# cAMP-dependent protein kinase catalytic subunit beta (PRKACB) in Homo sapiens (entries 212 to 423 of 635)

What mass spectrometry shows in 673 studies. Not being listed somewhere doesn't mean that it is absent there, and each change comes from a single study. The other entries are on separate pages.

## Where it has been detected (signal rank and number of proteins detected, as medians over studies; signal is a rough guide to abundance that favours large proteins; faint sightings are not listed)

- HT-29 cells: no. 2500 of 8300 (4 studies, 640 to 4500)
- induced pluripotent stem cells: no. 2400 of 7800 (10 studies, middle half 2100 to 3200)
- BE(2)-C cells: no. 2300 of 7400 (1 study)
- heart: no. 1800 of 4200 (3 studies, 850 to 2400)
- right atrial appendage: no. 1700 of 3900 (1 study)
- AML blasts: no. 2100 of 5800 (2 studies, 1100 to 3100)
- P12-ICHIKAWA cells: no. 1600 of 3300 (1 study)
- ileum: no. 1600 of 3500 (1 study)
- brainstem: no. 1700 of 4000 (1 study)
- HCT116 cells: no. 2100 of 5900 (22 studies, middle half 1800 to 3600)
- cerebral organoids: no. 2200 of 6500 (6 studies, 890 to 4200)
- peripheral blood AML blasts: no. 2100 of 5500 (1 study)
- cancer-associated fibroblasts: no. 2300 of 6700 (2 studies, 1500 to 3100)
- MCF10A cells: no. 2600 of 8400 (2 studies, 1800 to 3300)
- HEK293T cells: no. 2400 of 7200 (19 studies, middle half 1600 to 3700)
- iPSC-derived cardiomyocytes: no. 2000 of 4900 (4 studies, 1500 to 3400)
- A549-ACE2 cells (Homo sapiens with Severe acute respiratory syndrome coronavirus 2): no. 2300 of 6300 (1 study)
- seminal vesicle: no. 1200 of 1800 (1 study)
- dermal fibroblasts: no. 2200 of 6100 (4 studies, 1100 to 2700)
- leukemic stem/progenitor cells: no. 2500 of 7800 (1 study)
- U2OS cells: no. 2700 of 8700 (3 studies, 1800 to 2900)
- mobilized peripheral blood CD34+ cells: no. 2600 of 8300 (1 study)
- LGG275 astrocytoma cells: no. 2100 of 5300 (1 study)
- colon cancer cells: no. 2200 of 6100 (1 study)
- myocardium: no. 2200 of 6000 (1 study)
- ECRF24 cells: no. 1700 of 3300 (1 study)
- hTERT RPE-1 cells: no. 2400 of 7100 (3 studies, 1300 to 4300)
- 451Lu cells: no. 1800 of 4000 (1 study)
- trophectoderm-like cells: no. 2700 of 8600 (1 study)
- MM6 cells: no. 2300 of 5900 (1 study)
- HFFF-TERT fibroblasts (Homo sapiens with human cytomegalovirus): no. 2200 of 5800 (1 study)
- iris: no. 1600 of 2800 (1 study)
- right ventricle myocardium: no. 1500 of 2600 (1 study)
- cultured adipocytes: no. 2300 of 6000 (1 study)
- colorectal adenoma: no. 2400 of 6300 (2 studies, 2000 to 2700)
- iPSC-derived astrocytes: no. 2500 of 6800 (2 studies, 1700 to 3200)
- hepatocytes: no. 2000 of 4600 (2 studies, 1400 to 2600)
- iPSC-derived retinal pigment epithelium: no. 2600 of 7600 (1 study)
- PC-3 cells: no. 2400 of 6400 (9 studies, middle half 1400 to 3600)
- ACH-3P cells: no. 1500 of 2600 (1 study)
- adipose-derived stem cells: no. 1700 of 3100 (1 study)
- SW480 cells: no. 2800 of 8200 (4 studies, 1500 to 4700)
- HL-60 cells: no. 2300 of 5700 (1 study)
- THP-1 cells (Homo sapiens with Semliki Forest virus): no. 2200 of 4900 (1 study)
- colon goblet cells: no. 2500 of 6800 (1 study)
- OCI-AML5 cells: no. 2400 of 5900 (1 study)
- Ewing sarcoma cells: no. 2700 of 7300 (1 study)
- OCI cells: no. 1600 of 2600 (1 study)
- cartilage chondrocytes: no. 1700 of 3100 (1 study)
- NB4 cells: no. 2400 of 6000 (1 study)
- mesangial cells: no. 2600 of 6800 (1 study)
- glioblastoma stem cells: no. 1800 of 3400 (1 study)
- neural progenitor cells: no. 2700 of 7300 (3 studies, 1200 to 5000)
- iPSC-derived neural cells: no. 2800 of 8300 (1 study)
- BT40 cells: no. 2100 of 4600 (1 study)
- A549 cells (Homo sapiens with Influenza B virus): no. 2300 of 5300 (1 study)
- K562 cells: no. 2900 of 7900 (4 studies, 1300 to 5500)
- OCI-AML2 cells: no. 2500 of 6100 (1 study)
- SUM159PT cells: no. 2600 of 6400 (2 studies, 2000 to 3200)
- midbrain organoids: no. 2100 of 4400 (2 studies, 840 to 3400)
- kidney tubulointerstitium: no. 2700 of 6800 (1 study)
- MM.1S cells: no. 2700 of 6800 (5 studies, 1700 to 5200)
- adrenal medulla: no. 1600 of 2400 (1 study)
- PLB-985 cells: no. 2500 of 5900 (1 study)
- MRC-5 cells (Homo sapiens with Simian adenovirus Y25 with Severe acute respiratory syndrome coronavirus 2): no. 2500 of 5900 (1 study)
- prostate cancer organoids: no. 2800 of 7100 (1 study)
- SIG-M5 cells: no. 2500 of 5800 (1 study)
- prostate: no. 1700 of 2500 (3 studies, 780 to 3000)
- OVCAR-3 cells: no. 3100 of 8700 (2 studies, 1900 to 4300)
- PL-21 cells: no. 2500 of 5700 (1 study)
- U251 cells: no. 2500 of 5400 (3 studies, 1200 to 3100)
- ME-1 cells: no. 2500 of 5800 (1 study)
- vertebra bone marrow: no. 2500 of 5400 (1 study)
- A549 cells: no. 2900 of 7200 (15 studies, middle half 2100 to 3400)
- AsPC-1 cells: no. 2200 of 4000 (1 study)
- meninges: no. 1900 of 3100 (1 study)
- Flp-In T-REx 293 cells: no. 3100 of 8300 (1 study)
- K029A cells: no. 2800 of 6600 (1 study)
- placenta: no. 1700 of 2500 (1 study)
- monocyte-derived macrophages: no. 2500 of 5000 (6 studies, 1300 to 3400)
- A549 cells (Homo sapiens with Influenza A virus): no. 2900 of 7100 (4 studies, 1900 to 5000)
- NT2-D1 cells: no. 2400 of 4800 (1 study)
- MV4-11 cells: no. 2900 of 7000 (4 studies, 1900 to 4200)
- SaOS-2 cells: no. 2900 of 7000 (1 study)
- HUVEC-CS cells: no. 2700 of 5900 (1 study)
- MRC-5 cells: no. 2700 of 5900 (1 study)
- HFFF-TERT fibroblasts (Homo sapiens with Vaccinia virus): no. 2900 of 6900 (2 studies, 2000 to 3800)
- motor cortex: no. 2000 of 3000 (1 study)
- differentiated neural progenitor cells: no. 2700 of 5900 (1 study)
- MDA-MB-231 cells: no. 2900 of 6800 (10 studies, middle half 2300 to 4200)
- HFFF-TERT fibroblasts: no. 2900 of 6900 (2 studies, 1900 to 4000)
- SW480 and SW620 cells: no. 2200 of 3700 (1 study)
- SK-N-BE(2)-C cells: no. 2500 of 4700 (1 study)
- interventricular septum: no. 2700 of 5400 (1 study)
- A-498 cells: no. 2600 of 5300 (2 studies, 2000 to 3300)
- brain organoids (Homo sapiens with Oropouche virus): no. 2600 of 5200 (1 study)
- dorsolateral prefrontal cortex: no. 2000 of 2800 (1 study)
- blood: no. 2100 of 3400 (1 study)
- left ventricle: no. 2600 of 5000 (5 studies, 2100 to 2900)
- NCI-H2030 cells: no. 2800 of 5600 (2 studies, 2400 to 3200)
- SK-N-BE(2) cells: no. 3000 of 6600 (2 studies, 1900 to 4100)
- 143B cells: no. 2500 of 4500 (1 study)
- trophectoderm stem cells: no. 2000 of 3000 (1 study)
- cardiac organoids: no. 2700 of 5200 (2 studies, 2100 to 3300)
- MEG-01 cells: no. 3200 of 7300 (2 studies, 3100 to 3300)
- myoblasts (Homo sapiens with Zika virus): no. 2100 of 3300 (1 study)
- teratoma: no. 2200 of 3400 (1 study)
- tumor: no. 3000 of 6200 (1 study)
- A549-ACE2 cells: no. 2700 of 5300 (2 studies, 2600 to 2900)
- MDA-MB-468 cells: no. 3000 of 6200 (4 studies, 2600 to 3800)
- HPB-ALL cells: no. 2100 of 3200 (1 study)
- GSC456 glioblastoma stem cells: no. 3200 of 7000 (1 study)
- T-ALL cells: no. 3300 of 7500 (1 study)
- SKM-1 cells: no. 2900 of 6000 (1 study)
- neural stem cells: no. 3500 of 8400 (2 studies, 1800 to 5200)
- astrocytes: no. 2600 of 4800 (2 studies, 1600 to 3700)
- pancreatic duct-like organoids: no. 2700 of 5000 (2 studies, 2200 to 3200)
- DU145 cells: no. 3000 of 6000 (1 study)
- aortic valve: no. 2400 of 3800 (1 study)
- endothelial colony forming cells: no. 3600 of 8300 (1 study)
- stem cell-derived cerebral organoids: no. 2900 of 5600 (1 study)
- T-REx-293 cells: no. 3700 of 8900 (1 study)
- SNU-387 cells: no. 3100 of 6300 (2 studies, 3000 to 3200)
- THP-1 cells: no. 2800 of 5100 (5 studies, 1600 to 3700)
- BT-474 cells: no. 3000 of 5800 (4 studies, 1700 to 3900)
- KCNR cells: no. 3700 of 8700 (1 study)
- Calu-3 cells (Homo sapiens with Severe acute respiratory syndrome coronavirus 2): no. 3000 of 5800 (2 studies, 1400 to 4700)
- Caki-2 cells: no. 2300 of 3300 (1 study)
- HEK293 cells: no. 3400 of 7200 (21 studies, middle half 1900 to 4300)
- breast: no. 3300 of 6600 (2 studies, 2400 to 4100)
- NLF cells: no. 2400 of 3600 (1 study)
- SK-MEL-28 cells: no. 3400 of 7000 (2 studies, 1600 to 5200)
- myoblasts: no. 2400 of 3400 (1 study)
- right atrium: no. 3000 of 5200 (2 studies, 2500 to 3400)
- ovarian clear cell carcinoma cells: no. 3200 of 6100 (1 study)
- left atrium: no. 3000 of 5300 (1 study)
- sperm: no. 3400 of 6800 (2 studies, 2300 to 4400)
- RCC4 cells: no. 3300 of 6300 (1 study)
- SW620 cells: no. 3500 of 7300 (2 studies, 2500 to 4600)
- KYSE-270 cells: no. 3700 of 8300 (1 study)
- lung: no. 3200 of 5800 (5 studies, 1200 to 4900)
- SU.86.86 cells: no. 3700 of 7900 (1 study)
- patient-derived glioblastoma cells: no. 2700 of 4100 (1 study)
- coronary artery endothelial cells: no. 2900 of 4800 (1 study)
- 1BR3-hTERT cells: no. 3600 of 7400 (1 study)
- choroid plexus organoids: no. 3300 of 6300 (1 study)
- OE33 cells: no. 3100 of 5500 (1 study)
- osteoblasts: no. 3500 of 7100 (1 study)
- A375 cells: no. 3100 of 5500 (5 studies, 1800 to 5200)
- aortic endothelial cells: no. 3300 of 6100 (2 studies, 2500 to 4200)
- endothelial cells: no. 2800 of 4300 (1 study)
- ovarian tumor: no. 3700 of 7700 (2 studies, 3400 to 4100)
- embryonic stem cells: no. 4100 of 9000 (3 studies, 3800 to 4600)
- bile duct: no. 2900 of 4600 (1 study)
- telencephalic organoids: no. 3300 of 5900 (1 study)
- bladder cancer cell lines: no. 3000 of 4900 (1 study)
- cholangiocytes: no. 3700 of 7500 (1 study)
- skin: no. 2800 of 4300 (2 studies, 2000 to 3600)
- BJ-5ta cells: no. 3500 of 6400 (1 study)
- cardiac endothelial cells: no. 4000 of 8400 (1 study)
- kidney cortex: no. 3400 of 6200 (1 study)
- urothelial cells: no. 3800 of 7500 (1 study)
- UM-UC-3 cells: no. 3200 of 5200 (1 study)
- LX-2 cells: no. 3800 of 7300 (2 studies, 3400 to 4200)
- retinal pigment epithelium: no. 3800 of 7100 (1 study)
- urothelial cells (Homo sapiens with BK polyomavirus): no. 3900 of 7500 (1 study)
- BT-20 cells: no. 3500 of 6000 (2 studies, 2100 to 4800)
- iPSC-derived cardioids: no. 3000 of 4600 (1 study)
- osteosarcoma cells: no. 3800 of 7100 (1 study)
- thoracic aorta: no. 3800 of 6800 (1 study)
- LNCaP AI cells: no. 3700 of 6700 (1 study)
- iPSC-derived cardiac cells: no. 3800 of 6800 (1 study)
- lung microvascular endothelial cells: no. 3100 of 4600 (1 study)
- kidney endothelial cells: no. 4200 of 8500 (1 study)
- HFFF-TERT fibroblasts (Homo sapiens with Human betaherpesvirus 5): no. 3900 of 7000 (2 studies, 2800 to 4900)
- skin fibroblasts: no. 3800 of 6700 (2 studies, 2700 to 4900)
- MAST109 cells: no. 4400 of 8700 (1 study)
- brain endothelial cells: no. 4300 of 8500 (1 study)
- Mast97 cells: no. 4400 of 8700 (1 study)
- metastatic pancreatic ductal adenocarcinoma tumor: no. 3900 of 7000 (1 study)
- bone marrow mesenchymal stromal cells: no. 3600 of 5800 (1 study)
- A549-ACE2 cells (Homo sapiens with Severe acute respiratory syndrome-related coronavirus): no. 3300 of 4800 (1 study)
- iPSC-derived neuronal cells: no. 4100 of 7600 (1 study)
- renal proximal tubular epithelial cells (Homo sapiens with BK polyomavirus): no. 4100 of 7500 (1 study)
- bone marrow mesenchymal stem cells: no. 4000 of 7100 (1 study)
- SK-MEL-2 cells: no. 3900 of 6600 (1 study)
- TIG-3 cells: no. 3900 of 6700 (1 study)
- fibroblasts (Homo sapiens with Human betaherpesvirus 5): no. 4000 of 6900 (1 study)
- lung endothelial cells: no. 4400 of 8500 (1 study)
- renal proximal tubular epithelial cells: no. 4200 of 7500 (1 study)
- ES-2 cells: no. 3300 of 4800 (1 study)
- MD55A3 cells: no. 4200 of 7700 (1 study)
- LPS141 cells: no. 3900 of 6600 (1 study)
- Ewing sarcoma xenograft tumors (Homo sapiens with Mus musculus): no. 3600 of 5600 (1 study)
- breast tumor: no. 4000 of 6700 (1 study)
- kidney tubular epithelial cells: no. 4700 of 9200 (1 study)
- A549-hACE2 cells (Homo sapiens with Severe acute respiratory syndrome coronavirus 2): no. 4000 of 6700 (1 study)
- U-937 cells: no. 3900 of 6400 (3 studies, 2300 to 4400)
- HAP1 cells: no. 4200 of 7200 (5 studies, 3500 to 5200)
- Ishikawa cells: no. 4100 of 6800 (1 study)
- skin organoid epidermis: no. 4200 of 7100 (1 study)
- Merkel cell carcinoma xenograft tumor (Homo sapiens with Mus musculus): no. 5100 of 11000 (1 study)
- blood outgrowth endothelial cells: no. 4600 of 8300 (1 study)
- A549-hACE2 cells: no. 4100 of 6700 (1 study)
- MCF7 cells: no. 4500 of 7900 (6 studies, 1700 to 5200)
- HEK293 Flp-In cells: no. 4700 of 8400 (1 study)
- liver endothelial cells: no. 4700 of 8400 (1 study)
- cancer cell lines: no. 4200 of 6600 (1 study)
- COR-L24 cells: no. 4700 of 8500 (1 study)
- KBM-7 cells: no. 4500 of 7500 (1 study)
- TEX cells: no. 4300 of 6800 (1 study)
- synovial fibroblasts: no. 4000 of 6000 (1 study)